lpgat1 (Acyl-CoA:lysophosphatidylglycerol acyltransferase 1) in Danio rerio

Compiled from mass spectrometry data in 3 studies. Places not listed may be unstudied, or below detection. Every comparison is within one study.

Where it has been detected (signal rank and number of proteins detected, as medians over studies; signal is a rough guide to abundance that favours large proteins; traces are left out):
liver  rank 2000 of 5200 (1 study)
PAC2 cells  rank 3500 of 6400 (1 study)
larval trunk  rank 3900 of 5700 (1 study)

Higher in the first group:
zebrafish PAC2 embryonic cell line cultured cells | day 28 (late stationary phase) vs day 4 (early exponential phase) | 1.6x (n=3)